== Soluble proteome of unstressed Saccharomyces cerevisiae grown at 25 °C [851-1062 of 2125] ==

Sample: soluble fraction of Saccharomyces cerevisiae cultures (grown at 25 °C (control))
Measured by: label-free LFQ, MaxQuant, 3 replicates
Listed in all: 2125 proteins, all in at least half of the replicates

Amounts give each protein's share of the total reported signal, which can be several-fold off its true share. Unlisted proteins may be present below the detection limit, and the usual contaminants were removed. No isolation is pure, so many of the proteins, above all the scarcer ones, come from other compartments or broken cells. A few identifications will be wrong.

Serine/arginine (SR)-type shuttling mRNA binding protein GBP2 (GBP2) [P25555]: 66 ppm, known location: cytoplasm and nucleus; H/ACA ribonucleoprotein complex subunit NHP2 (NHP2) [P32495]: 66 ppm, known location: nucleus and nucleolus; 26S proteasome regulatory subunit RPN9 (RPN9) [Q04062]: 66 ppm; Mitochondrial import receptor subunit TOM22 (TOM22) [P49334]: 66 ppm, known location: mitochondrion; Nicotinamidase (PNC1) [P53184]: 65 ppm, known location: cytoplasm and nucleus; Protein AIM2 (AIM2) [P39721]: 65 ppm, known location: cytoplasm; Protein arginine N-methyltransferase 2 (RMT2) [Q03305]: 65 ppm, known location: cytoplasm and nucleus; Serine/threonine-protein kinase RCK2 (RCK2) [P38623]: 65 ppm, known location: cytoplasm; Catabolic L-serine/threonine dehydratase (CHA1) [P25379]: 64 ppm, known location: mitochondrion; Cytosolic neutral trehalase (NTH1) [P32356]: 64 ppm, known location: cytoplasm; Exosome complex component CSL4 (CSL4) [P53859]: 64 ppm, known location: cytoplasm and nucleus; DNA-directed RNA polymerase I subunit RPA43 (RPA43) [P46669]: 64 ppm, known location: nucleus and nucleolus; Signal recognition particle subunit SRP14 (SRP14) [P38985]: 64 ppm, known location: cytoplasm and nucleus; DNA-directed RNA polymerase III subunit RPC2 (RET1) [P22276]: 64 ppm, known location: nucleus; Probable circularly permuted 1,3-beta-glucanase TOS1 (TOS1) [P38288]: 64 ppm, known location: secreted and cell wall; Protein LTV1 (LTV1) [P34078]: 64 ppm, known location: nucleus and cytoplasm; ARS-binding factor 1 (ABF1) [P14164]: 63 ppm, known location: nucleus; DNA-directed RNA polymerase I subunit RPA14 (RPA14) [P50106]: 63 ppm, known location: nucleus and nucleolus; Porphobilinogen deaminase (HEM3) [P28789]: 63 ppm; Large ribosomal subunit protein uL4B (RPL4B) [P49626]: 62 ppm, known location: cytoplasm and nucleus; Intracellular protein transport protein USO1 (USO1) [P25386]: 62 ppm, known location: cytoplasm and cytoskeleton; tRNA (guanine(37)-N(1))-methyltransferase (TRM5) [P38793]: 62 ppm, known location: mitochondrion and nucleus; High mobility group protein 1 (HMO1) [Q03973]: 62 ppm, known location: nucleus and nucleolus.
U3 small nucleolar RNA-associated protein 9 (UTP9) [P38882]: 61 ppm, known location: nucleus and nucleolus; Pre-rRNA-processing protein IPI3 (IPI3) [P53877]: 61 ppm, known location: nucleus; Succinate--CoA ligase [ADP-forming] subunit beta, mitochondrial (LSC2) [P53312]: 61 ppm, known location: mitochondrion; Proteasome subunit beta type-4 (PRE1) [P22141]: 61 ppm, known location: cytoplasm and nucleus; Ubiquitin-binding protein CUE5 (CUE5) [Q08412]: 61 ppm, known location: cytoplasm; Myosin-5 (MYO5) [Q04439]: 61 ppm, known location: cytoplasm and cytoskeleton; 10 kDa heat shock protein, mitochondrial (HSP10) [P38910]: 60 ppm, known location: mitochondrion; Probable family 17 glucosidase SCW10 (SCW10) [Q04951]: 60 ppm, known location: secreted and cell wall; Large ribosomal subunit protein eL27B (RPL27B/RPL27A) [P0C2H7]: 60 ppm, known location: cytoplasm; Monothiol glutaredoxin-5, mitochondrial (GRX5) [Q02784]: 60 ppm, known location: mitochondrion; DNA-directed RNA polymerase I subunit RPA34 (RPA34) [P47006]: 60 ppm, known location: nucleus and nucleolus; Importin subunit beta-2 (KAP104) [P38217]: 60 ppm, known location: cytoplasm and nucleus; ATP-dependent RNA helicase MSS116, mitochondrial (MSS116) [P15424]: 60 ppm, known location: mitochondrion; Phosphoribomutase (PRM15) [Q03262]: 60 ppm, known location: cytoplasm and nucleus; Small ribosomal subunit protein eS26B (RPS26B/RPS26A) [P39939]: 60 ppm, known location: cytoplasm; Nucleoporin NUP188 (NUP188) [P52593]: 60 ppm, known location: nucleus and nuclear pore complex; tRNA (guanine(10)-N(2))-methyltransferase (TRM11) [Q12463]: 59 ppm, known location: cytoplasm; Dynamin-related protein DNM1 (DNM1) [P54861]: 59 ppm, known location: mitochondrion; DNA-directed RNA polymerases I, II, and III subunit RPABC1 (RPB5) [P20434]: 59 ppm, known location: nucleus; Translation machinery-associated protein 20 (TMA20) [P89886]: 59 ppm, known location: cytoplasm; Family of serine hydrolases 3 (FSH3) [Q99369]: 58 ppm; ARF guanine-nucleotide exchange factor 2 (GEA2) [P39993]: 58 ppm, known location: cytoplasm and cytosol; Cell division control protein 12 (CDC12) [P32468]: 58 ppm, known location: membrane and bud neck.
Benzil reductase ((S)-benzoin forming) IRC24 (IRC24) [P40580]: 58 ppm; mRNA export factor MEX67 (MEX67) [Q99257]: 58 ppm, known location: nucleus and cytoplasm; Serine/threonine-protein kinase RIO1 (RIO1) [Q12196]: 58 ppm, known location: cytoplasm; Uncharacterized protein YER152C (YER152C) [P10356]: 58 ppm; Cell division control protein 73 (CDC73) [Q06697]: 57 ppm, known location: nucleus and nucleoplasm; S-methyl-5'-thioadenosine phosphorylase (MEU1) [Q07938]: 57 ppm, known location: cytoplasm and nucleus; Ribosome biogenesis protein RPF2 (RPF2) [P36160]: 57 ppm, known location: nucleus and nucleolus; Monothiol glutaredoxin-3 (GRX3) [Q03835]: 57 ppm; Cytosolic iron-sulfur protein assembly protein 1 (CIA1) [Q05583]: 57 ppm, known location: cytoplasm and nucleus; Nucleolar protein 4 (NOP4) [P37838]: 57 ppm, known location: nucleus and nucleolus; Aspartyl aminopeptidase 4 (APE4) [P38821]: 56 ppm, known location: cytoplasm and vacuole; Pre-mRNA-splicing factor CWC15 (CWC15) [Q03772]: 56 ppm, found in 2 of 3, known location: nucleus; Nonsense-mediated mRNA decay protein 5 (NMD5) [P46970]: 56 ppm, known location: nucleus and cytoplasm; Oxalate--CoA ligase (PCS60) [P38137]: 56 ppm, known location: peroxisome; Chromatin structure-remodeling complex protein RSC6 (RSC6) [P25632]: 56 ppm, known location: nucleus; Glycogen [starch] synthase isoform 1 (GSY1) [P23337]: 56 ppm; Ankyrin repeat-containing protein YCR051W (YCR051W) [P25631]: 56 ppm; Ribosome biogenesis ATPase RIX7 (RIX7) [Q07844]: 56 ppm, known location: nucleus and nucleolus; Translation machinery-associated protein 46 (TMA46) [Q12000]: 56 ppm, known location: cytoplasm; GTPase-activating protein BEM2/IPL2 (BEM2) [P39960]: 56 ppm; Calcium/calmodulin-dependent protein kinase II (CMK2) [P22517]: 56 ppm; Nucleoporin NUP60 (NUP60) [P39705]: 55 ppm, known location: nucleus and nuclear pore complex; DNA damage tolerance protein RHC31 (AOS1) [Q06624]: 55 ppm.
Spermine synthase SPE4 (SPE4) [Q12455]: 55 ppm; NADH-cytochrome b5 reductase 2 (MCR1) [P36060]: 55 ppm, known location: mitochondrion; Ubiquitin carboxyl-terminal hydrolase 3 (UBP3) [Q01477]: 55 ppm; DNA-directed RNA polymerases I and III subunit RPAC2 (RPC19) [P28000]: 55 ppm, known location: nucleus and nucleolus; ADP-ribosylation factor GTPase-activating protein GCS1 (GCS1) [P35197]: 54 ppm, known location: cytoplasm and mitochondrion; Uroporphyrinogen decarboxylase (HEM12) [P32347]: 54 ppm, known location: nucleus and cytoplasm; Actin-related protein 7 (ARP7) [Q12406]: 54 ppm, known location: nucleus; Inositol hexakisphosphate and diphosphoinositol-pentakisphosphate kinase (VIP1) [Q06685]: 54 ppm, known location: cytoplasm and cytoskeleton; Actin-like protein ARP8 (ARP8) [Q12386]: 54 ppm, known location: nucleus and cytoplasm; Large ribosomal subunit protein uL24B (RPL26B/RPL26A) [P53221]: 54 ppm, known location: cytoplasm; Ribosome-interacting GTPase 2 (RBG2) [P53295]: 54 ppm, known location: cytoplasm; Pumilio homology domain family member 6 (PUF6) [Q04373]: 54 ppm, known location: bud tip and nucleus; Glucosamine 6-phosphate N-acetyltransferase (GNA1) [P43577]: 53 ppm; Low-affinity glucose transporter HXT3 (HXT3) [P32466]: 53 ppm, known location: membrane; Pyridoxamine 5'-phosphate oxidase homolog (YPR172W) [Q06608]: 52 ppm, known location: cytoplasm and nucleus; Protein SPA2 (SPA2) [P23201]: 52 ppm, known location: cell tip; NADPH--cytochrome P450 reductase (NCP1) [P16603]: 52 ppm, known location: endoplasmic reticulum and mitochondrion; Protein DOA1 (DOA1) [P36037]: 52 ppm, known location: nucleus and cytoplasm; Verprolin (VRP1) [P37370]: 51 ppm, known location: cytoplasm and cytoskeleton; Pantoate--beta-alanine ligase (PAN6) [P40459]: 51 ppm, known location: cytoplasm and nucleus; Vacuolar protein sorting-associated protein 4 (VPS4) [P52917]: 51 ppm, known location: endosome membrane; Ubiquitin-conjugating enzyme E2 2 (RAD6) [P06104]: 51 ppm, known location: cytoplasm and nucleus; Seventh homolog of septin 1 (SHS1) [Q07657]: 51 ppm, known location: membrane and bud neck.
Uncharacterized protein YLR257W (YLR257W) [Q06146]: 51 ppm, known location: cytoplasm; Histidine protein methyltransferase 1 (HPM1) [P40481]: 51 ppm, known location: cytoplasm and nucleus; Assembly chaperone of RPL4 (ACL4) [Q03771]: 51 ppm, known location: cytoplasm and nucleus; Retrograde regulation protein 2 (RTG2) [P32608]: 51 ppm; Protein MSN5 (MSN5) [P52918]: 50 ppm; Superkiller protein 3 (SKI3) [P17883]: 50 ppm, known location: cytoplasm and nucleus; Uncharacterized protein YCR016W (YCR016W) [P25617]: 50 ppm; Protein EAP1 (EAP1) [P36041]: 50 ppm, known location: cytoplasm; GTP-binding protein YPT1 (YPT1) [P01123]: 50 ppm, known location: endoplasmic reticulum and Golgi; Probable kynurenine--oxoglutarate transaminase BNA3 (BNA3) [P47039]: 50 ppm, known location: cytoplasm and mitochondrion; Pleiotropic ABC efflux transporter of multiple drugs (PDR5) [P33302]: 50 ppm, known location: cell membrane; rDNA transcriptional regulator POL5 (POL5) [P39985]: 49 ppm, known location: nucleus and nucleolus; Cell division control protein 11 (CDC11) [P32458]: 49 ppm, known location: membrane and bud neck; Ubiquitin-activating enzyme E1-like (UBA2) [P52488]: 49 ppm, known location: nucleus; Ferulic acid decarboxylase 1 (FDC1) [Q03034]: 49 ppm, known location: cytoplasm; Histidinol-phosphate aminotransferase (HIS5) [P07172]: 49 ppm; Uncharacterized protein YBR053C (YBR053C) [P38235]: 49 ppm; UPF0303 protein YBR137W (YBR137W) [P38276]: 49 ppm, known location: cytoplasm; Succinate dehydrogenase [ubiquinone] flavoprotein subunit, mitochondrial (SDH1) [Q00711]: 49 ppm, known location: mitochondrion; Nucleolar protein 6 (NOP6) [Q07623]: 48 ppm, known location: nucleus and nucleolus; Nuclear polyadenylated RNA-binding protein 3 (NAB3) [P38996]: 48 ppm, known location: nucleus and nucleoplasm; Uncharacterized oxidoreductase YIR035C (YIR035C) [P40579]: 48 ppm; Phosphopantothenate--cysteine ligase CAB2 (CAB2) [P40506]: 48 ppm, known location: cytoplasm and nucleus.
SNF1 protein kinase subunit beta-1 (SIP1) [P32578]: 48 ppm, known location: cytoplasm and vacuole; Calcineurin subunit B (CNB1) [P25296]: 48 ppm; Suppressor of kinetochore protein 1 (SKP1) [P52286]: 48 ppm, known location: cytoplasm and nucleus; Mitogen-activated protein kinase SLT2/MPK1 (SLT2) [Q00772]: 48 ppm; Auxilin-like clathrin uncoating factor SWA2 (SWA2) [Q06677]: 47 ppm, known location: cytoplasm and endoplasmic reticulum; U3 small nucleolar RNA-associated protein 22 (UTP22) [P53254]: 47 ppm, known location: nucleus and nucleolus; Bud site selection protein 14 (BUD14) [P27637]: 47 ppm; Pre-rRNA-processing protein RIX1 (RIX1) [P38883]: 47 ppm, known location: nucleus; Regulatory protein SWI4 (SWI4) [P25302]: 46 ppm; Histone chaperone RTT106 (RTT106) [P40161]: 46 ppm, known location: nucleus and chromosome; Protein GIR2 (GIR2) [Q03768]: 46 ppm; tRNA (guanosine(18)-2'-O)-methyltransferase (TRM3) [Q07527]: 46 ppm, known location: cytoplasm; Presequence protease, mitochondrial (CYM1) [P32898]: 46 ppm, known location: mitochondrion; Thiosulfate sulfurtransferase RDL2, mitochondrial (RDL2) [Q08742]: 46 ppm, known location: mitochondrion; Protein-lysine N-methyltransferase EFM1 (EFM1) [P38732]: 46 ppm, known location: cytoplasm; H/ACA ribonucleoprotein complex non-core subunit NAF1 (NAF1) [P53919]: 46 ppm, known location: nucleus; Ubiquitin fusion degradation protein 4 (UFD4) [P33202]: 46 ppm; Cytochrome c peroxidase, mitochondrial (CCP1) [P00431]: 46 ppm, known location: mitochondrion; CCR4-Not complex 3'-5'-exoribonuclease subunit Ccr4 (CCR4) [P31384]: 46 ppm, known location: cytoplasm and nucleus; Signal recognition particle subunit SRP54 (SRP54) [P20424]: 46 ppm, known location: cytoplasm and endoplasmic reticulum; Transcription initiation factor TFIID subunit 14 (TAF14) [P35189]: 45 ppm, known location: nucleus; Large ribosomal subunit protein eL6A (RPL6A) [Q02326]: 45 ppm, known location: cytoplasm; LAS seventeen-binding protein 3 (LSB3) [P43603]: 45 ppm, known location: cytoplasm.
Cruciform DNA-recognizing protein 1 (CRP1) [P38845]: 45 ppm; Ankyrin repeat-containing protein YGL242C (YGL242C) [P53066]: 45 ppm; Respiratory growth induced protein 1 (RGI1) [P40043]: 45 ppm, known location: cell membrane; Mitochondrial genome maintenance protein MGM101 (MGM101) [P32787]: 45 ppm, known location: mitochondrion; Ribose-phosphate pyrophosphokinase 4 (PRS4) [P38063]: 45 ppm, known location: cytoplasm; Ribosome biogenesis protein BMS1 (BMS1) [Q08965]: 45 ppm, known location: cytoplasm and nucleus; CAAX prenyl protease 1 (STE24) [P47154]: 45 ppm, found in 2 of 3, known location: endoplasmic reticulum; Signal recognition particle receptor subunit alpha homolog (SRP101) [P32916]: 45 ppm, known location: endoplasmic reticulum; Exosome complex component RRP42 (RRP42) [Q12277]: 45 ppm, known location: cytoplasm and nucleus; DNA-directed RNA polymerase III subunit RPC4 (RPC53) [P25441]: 44 ppm, known location: nucleus; Serine/threonine-protein kinase SCH9 (SCH9) [P11792]: 44 ppm; S-(hydroxymethyl)glutathione dehydrogenase (SFA1) [P32771]: 44 ppm, known location: cytoplasm and mitochondrion; Protein THO1 (THO1) [P40040]: 44 ppm; ATP-dependent helicase NAM7 (NAM7) [P30771]: 44 ppm, known location: cytoplasm; Nucleolar GTP-binding protein 2 (NOG2) [P53742]: 44 ppm, known location: nucleus and nucleolus; Protein HGH1 (HGH1) [P48362]: 44 ppm; Alpha-1,2 mannosyltransferase KTR1 (KTR1) [P27810]: 43 ppm, known location: Golgi; Endoplasmic reticulum transmembrane helix translocase (SPF1) [P39986]: 43 ppm, found in 2 of 3, known location: endoplasmic reticulum; Dolichyl-diphosphooligosaccharide--protein glycosyltransferase subunit WBP1 (WBP1) [P33767]: 43 ppm, known location: endoplasmic reticulum; Ubiquitin carboxyl-terminal hydrolase 14 (UBP14) [P38237]: 43 ppm, known location: cytoplasm and nucleus; AP-3 complex subunit beta (APL6) [P46682]: 43 ppm, known location: Golgi and cytoplasmic vesicle; Protein BCH1 (BCH1) [Q05029]: 43 ppm, known location: Golgi; Uncharacterized protein YMR074C (YMR074C) [Q04773]: 43 ppm.
Deadenylation-dependent mRNA-decapping factor PAT1 (PAT1) [P25644]: 43 ppm, known location: cytoplasm and nucleus; Vacuolar protein 8 (VAC8) [P39968]: 43 ppm, known location: vacuole; N-alpha-acetyltransferase NAT5 (NAT5) [Q08689]: 43 ppm, known location: cytoplasm; Nucleoporin NUP192 (NUP192) [P47054]: 43 ppm, known location: nucleus and nuclear pore complex; Signal recognition particle subunit SEC65 (SEC65) [P29478]: 43 ppm, known location: cytoplasm; ATP-dependent bile acid permease (YBT1) [P32386]: 43 ppm, known location: vacuole; Minichromosome maintenance protein 5 (MCM5) [P29496]: 42 ppm, known location: nucleus; Something about silencing protein 10 (SAS10) [Q12136]: 42 ppm, known location: nucleus and nucleolus; Heat shock protein 70 homolog LHS1 (LHS1) [P36016]: 42 ppm, known location: endoplasmic reticulum; Threonylcarbamoyl-AMP synthase (SUA5) [P32579]: 42 ppm, known location: cytoplasm and nucleus; Uncharacterized peptidase YFR006W (YFR006W) [P43590]: 42 ppm, known location: membrane; Dolichol-phosphate mannosyltransferase (DPM1) [P14020]: 42 ppm, known location: endoplasmic reticulum; Protein SDS24 (SDS24) [P38314]: 42 ppm, known location: cytoplasm; Serine/threonine-protein phosphatase 2B catalytic subunit A2 (CMP2) [P14747]: 42 ppm; ATP synthase subunit H, mitochondrial (ATP14) [Q12349]: 42 ppm, known location: mitochondrion; Cell wall mannoprotein PST1 (PST1) [Q12355]: 42 ppm, known location: cell membrane and secreted; Cysteine desulfurase, mitochondrial (NFS1) [P25374]: 42 ppm, known location: mitochondrion; Replication factor A protein 3 (RFA3) [P26755]: 42 ppm, known location: nucleus; Pre-rRNA-processing protein ESF1 (ESF1) [Q06344]: 41 ppm, known location: nucleus and nucleolus; Decapping nuclease RAI1 (RAI1) [P53063]: 41 ppm, known location: nucleus; 4-aminobutyrate aminotransferase (UGA1) [P17649]: 41 ppm, known location: cytoplasm; Actin-like protein ARP9 (ARP9) [Q05123]: 41 ppm, known location: nucleus; 26S proteasome regulatory subunit RPN13 (RPN13) [O13563]: 41 ppm, known location: cytoplasm and nucleus.
Transcriptional regulatory protein DOT6 (DOT6) [P40059]: 41 ppm, known location: nucleus; Proteasome-interacting protein CIC1 (CIC1) [P38779]: 41 ppm, known location: nucleus and nucleolus; U3 small nucleolar RNA-associated protein 13 (UTP13) [Q05946]: 41 ppm, known location: nucleus and nucleolus; Ubiquitin carboxyl-terminal hydrolase 2 (UBP2) [Q01476]: 41 ppm; Phosphatidylglycerol/phosphatidylinositol transfer protein (NPC2) [Q12408]: 41 ppm, known location: vacuole; S-adenosylmethionine decarboxylase proenzyme (SPE2) [P21182]: 40 ppm; Binder of USO1 and GRH1 protein 1 (BUG1) [Q12191]: 40 ppm, known location: cytoplasm and Golgi; Small ribosomal subunit protein eS30B (RPS30B/RPS30A) [P0CX34]: 40 ppm, known location: cytoplasm; Small ribosomal subunit protein mS47 (EHD3) [P28817]: 40 ppm, known location: mitochondrion; LSM complex subunit LSM6 (LSM6) [Q06406]: 40 ppm, known location: cytoplasm and nucleus; DNA-directed RNA polymerase III subunit RPC3 (RPC82) [P32349]: 40 ppm, known location: cytoplasm and nucleus; Nucleolar protein 9 (NOP9) [P47077]: 40 ppm, known location: nucleus and nucleolus; DNA repair protein RAD51 (RAD51) [P25454]: 40 ppm, known location: nucleus and chromosome; Tubulin-specific chaperone A (RBL2) [P48606]: 39 ppm, known location: cytoplasm and cytoskeleton; Protein SCD6 (SCD6) [P45978]: 39 ppm, known location: cytoplasm and p-body; Putative glutamine amidotransferase YLR126C (YLR126C) [Q12288]: 39 ppm, known location: cytoplasm; DNA repair/transcription protein MET18/MMS19 (MET18) [P40469]: 39 ppm, known location: nucleus; Aminodeoxychorismate synthase (ABZ1) [P37254]: 39 ppm, known location: cytoplasm; Kynurenine formamidase (BNA7) [Q04066]: 39 ppm; mRNA-capping enzyme subunit beta (CET1) [O13297]: 39 ppm, known location: nucleus; Glyoxalase I (GLO1) [P50107]: 39 ppm; Probable alpha-1,6-mannosyltransferase MNN11 (MNN11) [P46985]: 39 ppm, known location: Golgi; DNA replication licensing factor MCM4 (MCM4) [P30665]: 39 ppm, known location: nucleus.
Ribosomal RNA-processing protein 1 (RRP1) [P35178]: 39 ppm, known location: nucleus and nucleolus; Small ribosomal subunit protein eS28A (RPS28A/RPS28B) [Q3E7X9]: 39 ppm, known location: cytoplasm; Protein STB3 (STB3) [Q12427]: 39 ppm, known location: cytoplasm; U3 small nucleolar RNA-associated protein 25 (UTP25) [P40498]: 39 ppm, known location: nucleus and nucleolus; Signal recognition particle subunit SRP72 (SRP72) [P38688]: 39 ppm, known location: cytoplasm and endoplasmic reticulum.